GP-PDE domain-containing protein (SCO5661) in Streptomyces coelicolor

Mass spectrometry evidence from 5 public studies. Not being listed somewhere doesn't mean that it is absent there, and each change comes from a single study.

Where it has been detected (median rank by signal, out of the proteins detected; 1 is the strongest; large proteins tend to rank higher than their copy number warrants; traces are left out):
- cultured cells [no. 1100 of 1900 (4 studies, 790 to 1400)]

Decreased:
- strain 2H1A vs wild type — Streptomyces coelicolor colonies grown on SFM agar — 2.9× (n=3)
- strain 2H1I vs wild type — Streptomyces coelicolor colonies grown on SFM agar — 3.7× (n=3)
- strain 8H1B vs wild type — Streptomyces coelicolor colonies grown on SFM agar — 2× (n=3)
- strain 9H1B vs wild type — Streptomyces coelicolor colonies grown on SFM agar — 2.4× (n=3)
- wblC deletion vs wild type, both treated with tetracycline — 70S ribosome fractions from Streptomyces coelicolor A3(2) wblC deletion mutant cells vs 70S ribosome fractions from wild-type Streptomyces coelicolor A3(2) cells — 1.8× (n=4)